## smarca4a (Brahma protein-like protein 1), Danio rerio

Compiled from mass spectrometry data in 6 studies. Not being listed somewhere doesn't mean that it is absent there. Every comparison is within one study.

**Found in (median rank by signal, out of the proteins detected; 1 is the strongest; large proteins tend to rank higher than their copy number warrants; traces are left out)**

- embryo: #670 of 2700 (2 studies, 570 to 760)
- PAC2 cells: #1600 of 6400 (1 study)
- liver: #1800 of 5200 (1 study)
- endothelial cells: #1300 of 2000 (1 study)
- larval trunk: #2300 of 5700 (1 study)

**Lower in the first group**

- day 28 (late stationary phase) vs day 4 (early exponential phase) — zebrafish PAC2 embryonic cell line cultured cells — 1.7× (n=3)